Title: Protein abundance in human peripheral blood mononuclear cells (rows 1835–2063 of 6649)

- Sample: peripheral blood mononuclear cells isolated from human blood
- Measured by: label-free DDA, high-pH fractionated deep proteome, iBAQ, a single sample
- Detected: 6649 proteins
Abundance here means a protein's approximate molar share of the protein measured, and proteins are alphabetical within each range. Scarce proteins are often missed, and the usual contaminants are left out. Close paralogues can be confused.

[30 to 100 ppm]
- AAMDC – Mth938 domain-containing protein [Q9H7C9]
- ACAD9 – Complex I assembly factor ACAD9, mitochondrial [Q9H845]
- ACAT2 – Acetyl-CoA acetyltransferase, cytosolic [Q9BWD1]
- ACOT9 – Acyl-coenzyme A thioesterase 9, mitochondrial [Q9Y305]
- ACTBL2 – Beta-actin-like protein 2 [Q562R1]
- ACTR10 – Actin-related protein 10 [Q9NZ32]
- ACTR1B – Beta-centractin [P42025]
- ADPGK – ADP-dependent glucokinase [Q9BRR6]
- ADPRS – ADP-ribosylhydrolase ARH3 [Q9NX46]
- AGPS – Alkyldihydroxyacetonephosphate synthase, peroxisomal [O00116]
- ALDH3A2 – Aldehyde dehydrogenase family 3 member A2 [P51648]
- AP3B1 – AP-3 complex subunit beta-1 [O00203]
- APPL1 – DCC-interacting protein 13-alpha [Q9UKG1]
- ARAP1 – Arf-GAP with Rho-GAP domain, ANK repeat and PH domain-containing protein 1 [Q96P48]
- ARHGAP30 – Rho GTPase-activating protein 30 [Q7Z6I6]
- ARHGEF6 – Rho guanine nucleotide exchange factor 6 [Q15052]
- ARMT1 – Damage-control phosphatase ARMT1 [Q9H993]
- ARRB2 – Beta-arrestin-2 [P32121]
- ASAP2 – Arf-GAP with SH3 domain, ANK repeat and PH domain-containing protein 2 [O43150]
- ASL – Argininosuccinate lyase [P04424]
- ATAD3A – ATPase family AAA domain-containing protein 3A [Q9NVI7]
- ATP5MK – ATP synthase F(0) complex subunit k, mitochondrial [Q96IX5]
- B4DLN1 – Mitochondrial dicarboxylate carrier
- BCAS2 – Pre-mRNA-splicing factor SPF27 [O75934]
- BLOC1S5 – Biogenesis of lysosome-related organelles complex 1 subunit 5 [Q8TDH9]
- BORCS7 – BLOC-1-related complex subunit 7 [Q96B45]
- BPNT1 – 3'(2'),5'-bisphosphate nucleotidase 1 [O95861]
- BRCC3 – Lys-63-specific deubiquitinase BRCC36 [P46736]
- C15orf40 – UPF0235 protein C15orf40 [Q8WUR7]
- C1orf198 – Uncharacterized protein C1orf198 [Q9H425]
- CARS1 – Cysteine--tRNA ligase, cytoplasmic [P49589]
- CCDC6 – Coiled-coil domain-containing protein 6 [Q16204]
- CD8A – T-cell surface glycoprotein CD8 alpha chain [P01732]
- CDKN1B – Cyclin-dependent kinase inhibitor 1B [P46527]
- CEACAM8 – Cell adhesion molecule CEACAM8 [P31997]
- CFH – Complement factor H [P08603]
- CHMP2A – Charged multivesicular body protein 2a [O43633]
- CHMP6 – Charged multivesicular body protein 6 [Q96FZ7]
- CLIP1 – CAP-Gly domain-containing linker protein 1 [P30622]
- COMMD10 – COMM domain-containing protein 10 [Q9Y6G5]
- COMMD3 – COMM domain-containing protein 3 [Q9UBI1]
- COMMD9 – COMM domain-containing protein 9 [Q9P000]
- COPB2 – Coatomer subunit beta' [P35606]
- COPS6 – COP9 signalosome complex subunit 6 [Q7L5N1]
- COPS8 – COP9 signalosome complex subunit 8 [Q99627]
- COX20 – Cytochrome c oxidase assembly protein COX20, mitochondrial [Q5RI15]
- CPOX – Oxygen-dependent coproporphyrinogen-III oxidase, mitochondrial [P36551]
- CPSF7 – Cleavage and polyadenylation specificity factor subunit 7 [Q8N684]
- CPVL – Probable serine carboxypeptidase CPVL [Q9H3G5]
- CSNK2A2 – Casein kinase II subunit alpha' [P19784]
- CSNK2B – Casein kinase II subunit beta [P67870]
- CUTC – Copper homeostasis protein cutC homolog [Q9NTM9]
- CYBC1 – Cytochrome b-245 chaperone 1 [Q9BQA9]
- CYC1 – Cytochrome c1, heme protein, mitochondrial [P08574]
- CYFIP1 – Cytoplasmic FMR1-interacting protein 1 [Q7L576]
- CYTH1 – Cytohesin-1 [Q15438]
- DAAM1 – Disheveled-associated activator of morphogenesis 1 [Q9Y4D1]
- DBT – Lipoamide acyltransferase component of branched-chain alpha-keto acid dehydrogenase complex, mitochondrial [P11182]
- DDX46 – Probable ATP-dependent RNA helicase DDX46 [Q7L014]
- DMAC1 – Distal membrane-arm assembly complex protein 1 [Q96GE9]
- DNAJB2 – DnaJ homolog subfamily B member 2 [P25686]
- DNAJC5 – DnaJ homolog subfamily C member 5 [Q9H3Z4]
- DNAJC7 – DnaJ homolog subfamily C member 7 [Q99615]
- DOK1 – Docking protein 1 [Q99704]
- DUSP22 – Dual specificity protein phosphatase 22 [Q9NRW4]
- E9PSI1 – Transmembrane 9 superfamily member
- ECE1 – Endothelin-converting enzyme 1 [P42892]
- ECHDC1 – Ethylmalonyl-CoA decarboxylase [Q9NTX5]
- EEF1E1 – Eukaryotic translation elongation factor 1 epsilon-1 [O43324]
- EIF2B1 – Translation initiation factor eIF2B subunit alpha [Q14232]
- EIF5B – Eukaryotic translation initiation factor 5B [O60841]
- EXOSC4 – Exosome complex component RRP41 [Q9NPD3]
- FCGR2A/FCGR2C – Low affinity immunoglobulin gamma Fc region receptor II-a [P12318]
- FGFR1OP2 – FGFR1 oncogene partner 2 [Q9NVK5]
- FRMD4B – FERM domain-containing protein 4B [Q9Y2L6]
- GAA – Lysosomal alpha-glucosidase [P10253]
- GART – Trifunctional purine biosynthetic protein adenosine-3 [P22102]
- GAS2L1 – GAS2-like protein 1 [Q99501]
- GC – Vitamin D-binding protein [P02774]
- GIMAP8 – GTPase IMAP family member 8 [Q8ND71]
- GLYR1 – Cytokine-like nuclear factor N-PAC [Q49A26]
- GMIP – GEM-interacting protein [Q9P107]
- GMPR – GMP reductase 1 [P36959]
- GMPR2 – GMP reductase 2 [Q9P2T1]
- GNPDA1 – Glucosamine-6-phosphate deaminase 1 [P46926]
- GP6 – Platelet glycoprotein VI [Q9HCN6]
- GTF2I – General transcription factor II-I [P78347]
- GTPBP2 – GTP-binding protein 2 [Q9BX10]
- GUCY1A1 – Guanylate cyclase soluble subunit alpha-1 [Q02108]
- GZMB – Granzyme B [P10144]
- HDHD3 – Haloacid dehalogenase-like hydrolase domain-containing protein 3 [Q9BSH5]
- HEXA – Beta-hexosaminidase subunit alpha [P06865]
- HGS – Hepatocyte growth factor-regulated tyrosine kinase substrate [O14964]
- HMGB3 – High mobility group protein B3 [O15347]
- HMOX1 – Heme oxygenase 1 [P09601]
- HS1BP3 – HCLS1-binding protein 3 [Q53T59]
- HSD17B11 – Estradiol 17-beta-dehydrogenase 11 [Q8NBQ5]
- HSDL2 – Hydroxysteroid dehydrogenase-like protein 2 [Q6YN16]
- HYPK – Huntingtin-interacting protein K [Q9NX55]
- ICAM3 – Intercellular adhesion molecule 3 [P32942]
- IDH3B – Isocitrate dehydrogenase [NAD] subunit beta, mitochondrial [O43837]
- IFI35 – Interferon-induced 35 kDa protein [P80217]
- IFITM3/IFITM2/IFITM1 – Interferon-induced transmembrane protein 3 [Q01628]
- IGHA1/IGHA2 – Immunoglobulin heavy constant alpha 1 [P01876]
- IKZF1 – DNA-binding protein Ikaros [Q13422]
- ILKAP – Integrin-linked kinase-associated serine/threonine phosphatase 2C [Q9H0C8]
- IRAG2 – Inositol 1,4,5-triphosphate receptor associated 2 [Q12912]
- ISG20 – Interferon-stimulated gene 20 kDa protein [Q96AZ6]
- KALRN – Kalirin [O60229]
- KPNA1 – Importin subunit alpha-5 [P52294]
- LARS1 – Leucine--tRNA ligase, cytoplasmic [Q9P2J5]
- LRCH4 – Leucine-rich repeat and calponin homology domain-containing protein 4 [O75427]
- LSM1 – U6 snRNA-associated Sm-like protein LSm1 [O15116]
- LUC7L3 – Luc7-like protein 3 [O95232]
- MAPKAPK2 – MAP kinase-activated protein kinase 2 [P49137]
- MARCKSL1 – MARCKS-related protein [P49006]
- MDM1 – Nuclear protein MDM1 [Q8TC05]
- MEMO1 – Protein MEMO1 [Q9Y316]
- METTL26 – Methyltransferase-like 26 [Q96S19]
- MMP9 – Matrix metalloproteinase-9 [P14780]
- MRE11 – Double-strand break repair protein MRE11 [P49959]
- MS4A1 – B-lymphocyte antigen CD20 [P11836]
- MTA2 – Metastasis-associated protein MTA2 [O94776]
- NAGA – Alpha-N-acetylgalactosaminidase [P17050]
- NBEAL2 – Neurobeachin-like protein 2 [Q6ZNJ1]
- NCF4 – Neutrophil cytosol factor 4 [Q15080]
- NDUFA6 – NADH dehydrogenase [ubiquinone] 1 alpha subcomplex subunit 6 [P56556]
- NDUFV3 – NADH dehydrogenase [ubiquinone] flavoprotein 3, mitochondrial [P56181]
- NECAP2 – Adaptin ear-binding coat-associated protein 2 [Q9NVZ3]
- NFKB1 – Nuclear factor NF-kappa-B p105 subunit [P19838]
- NMI – N-myc-interactor [Q13287]
- NT5C – 5'(3')-deoxyribonucleotidase, cytosolic type [Q8TCD5]
- NT5C2 – Cytosolic purine 5'-nucleotidase [P49902]
- NTPCR – Cancer-related nucleoside-triphosphatase [Q9BSD7]
- NUDT16 – U8 snoRNA-decapping enzyme [Q96DE0]
- NUP210 – Nuclear pore membrane glycoprotein 210 [Q8TEM1]
- OVCA2 – Esterase OVCA2 [Q8WZ82]
- PDCL3 – Phosducin-like protein 3 [Q9H2J4]
- PITHD1 – PITH domain-containing protein 1 [Q9GZP4]
- PITRM1 – Presequence protease, mitochondrial [Q5JRX3]
- PLCG2 – 1-phosphatidylinositol 4,5-bisphosphate phosphodiesterase gamma-2 [P16885]
- PNKD – Probable thioesterase PNKD [Q8N490]
- POLR2E – DNA-directed RNA polymerases I, II, and III subunit RPABC1 [P19388]
- POLR2H – DNA-directed RNA polymerases I, II, and III subunit RPABC3 [P52434]
- PPT1 – Palmitoyl-protein thioesterase 1 [P50897]
- PRAF2 – PRA1 family protein 2 [O60831]
- PREP – Prolyl endopeptidase [P48147]
- PRKAR2A – cAMP-dependent protein kinase type II-alpha regulatory subunit [P13861]
- PRPF8 – Pre-mRNA-processing-splicing factor 8 [Q6P2Q9]
- PSMD8 – 26S proteasome non-ATPase regulatory subunit 8 [P48556]
- PSPC1 – Paraspeckle component 1 [Q8WXF1]
- PTPN1 – Tyrosine-protein phosphatase non-receptor type 1 [P18031]
- RAB31 – Ras-related protein Rab-31 [Q13636]
- RASAL3 – RAS protein activator like-3 [Q86YV0]
- RASSF2 – Ras association domain-containing protein 2 [P50749]
- RBM12 – RNA-binding protein 12 [Q9NTZ6]
- RBM17 – Splicing factor 45 [Q96I25]
- RBM25 – RNA-binding protein 25 [P49756]
- RCN1 – Reticulocalbin-1 [Q15293]
- RECQL – ATP-dependent DNA helicase Q1 [P46063]
- RENBP – N-acylglucosamine 2-epimerase [P51606]
- RFLNB – Refilin-B [Q8N5W9]
- RNASEH2C – Ribonuclease H2 subunit C [Q8TDP1]
- RNF11 – RING finger protein 11 [Q9Y3C5]
- RNPS1 – RNA-binding protein with serine-rich domain 1 [Q15287]
- RRBP1 – Ribosome-binding protein 1 [Q9P2E9]
- RWDD1 – RWD domain-containing protein 1 [Q9H446]
- SAP18 – Histone deacetylase complex subunit SAP18 [O00422]
- SCAMP3 – Secretory carrier-associated membrane protein 3 [O14828]
- SCO1 – Protein SCO1 homolog, mitochondrial [O75880]
- SEC62 – Translocation protein SEC62 [Q99442]
- SELL – L-selectin [P14151]
- SERPINB10 – Serpin B10 [P48595]
- SERPINH1 – Serpin H1 [P50454]
- SF3B3 – Splicing factor 3B subunit 3 [Q15393]
- SGTB – Small glutamine-rich tetratricopeptide repeat-containing protein beta [Q96EQ0]
- SKAP1 – Src kinase-associated phosphoprotein 1 [Q86WV1]
- SKIC8 – Superkiller complex protein 8 [Q9GZS3]
- SLC3A2 – Amino acid transporter heavy chain SLC3A2 [P08195]
- SMAD2 – Mothers against decapentaplegic homolog 2 [Q15796]
- SMARCE1 – SWI/SNF-related matrix-associated actin-dependent regulator of chromatin subfamily E member 1 [Q969G3]
- SNRNP40 – U5 small nuclear ribonucleoprotein 40 kDa protein [Q96DI7]
- SPTB – Spectrin beta chain, erythrocytic [P11277]
- SPTLC1 – Serine palmitoyltransferase 1 [O15269]
- SSRP1 – FACT complex subunit SSRP1 [Q08945]
- STAM2 – Signal transducing adapter molecule 2 [O75886]
- STK38 – Serine/threonine-protein kinase 38 [Q15208]
- STK39 – STE20/SPS1-related proline-alanine-rich protein kinase [Q9UEW8]
- STRN4 – Striatin-4 [Q9NRL3]
- STX12 – Syntaxin-12 [Q86Y82]
- SUPT16H – FACT complex subunit SPT16 [Q9Y5B9]
- SUPT4H1 – Transcription elongation factor SPT4 [P63272]
- SYAP1 – Synapse-associated protein 1 [Q96A49]
- SYNGR2 – Synaptogyrin-2 [O43760]
- SZRD1 – SUZ RNA-binding domain-containing [Q7Z422]
- TANGO2 – Transport and Golgi organization protein 2 homolog [Q6ICL3]
- TBC1D13 – TBC1 domain family member 13 [Q9NVG8]
- TCOF1 – Treacle protein [Q13428]
- TFAM – Transcription factor A, mitochondrial [Q00059]
- TGOLN2 – Trans-Golgi network integral membrane protein 2 [O43493]
- THEMIS2 – Protein THEMIS2 [Q5TEJ8]
- TIA1 – Cytotoxic granule associated RNA binding protein TIA1 [P31483]
- TIMM10 – Mitochondrial import inner membrane translocase subunit Tim10 [P62072]
- TIMM8A – Mitochondrial import inner membrane translocase subunit Tim8 A [O60220]
- TMED1 – Transmembrane emp24 domain-containing protein 1 [Q13445]
- TMED8 – Protein TMED8 [Q6PL24]
- TMEM128 – Transmembrane protein 128 [Q5BJH2]
- TMEM63A – Mechanosensitive cation channel TMEM63A [O94886]
- TMUB1 – Transmembrane and ubiquitin-like domain-containing protein 1 [Q9BVT8]
- TOMM40 – Mitochondrial import receptor subunit TOM40 homolog [O96008]
- TOMM70 – Mitochondrial import receptor subunit TOM70 [O94826]
- TP53I11 – Tumor protein p53-inducible protein 11 [O14683]
- TPMT – Thiopurine S-methyltransferase [P51580]
- TRBC2 – T cell receptor beta constant 2 [A0A5B9]
- TRMT112 – Multifunctional methyltransferase subunit TRM112-like protein [Q9UI30]
- TSNAX – Translin-associated protein X [Q99598]
- TSPAN9 – Tetraspanin-9 [O75954]
- TTC9C – Tetratricopeptide repeat protein 9C [Q8N5M4]
- TTLL12 – Tubulin--tyrosine ligase-like protein 12 [Q14166]
- TUBG1/TUBG2 – Tubulin gamma-1 chain [P23258]
- TXNDC12 – Thioredoxin domain-containing protein 12 [O95881]
- TXNRD1 – Thioredoxin reductase 1, cytoplasmic [Q16881]
- UBE2J1 – Ubiquitin-conjugating enzyme E2 J1 [Q9Y385]
- UPF1 – Regulator of nonsense transcripts 1 [Q92900]
- USP47 – Ubiquitin carboxyl-terminal hydrolase 47 [Q96K76]
- VTA1 – Vacuolar protein sorting-associated protein VTA1 homolog [Q9NP79]
- YES1 – Tyrosine-protein kinase Yes [P07947]
- YIPF5 – Protein YIPF5 [Q969M3]
- ZNF185 – Zinc finger protein 185 [O15231]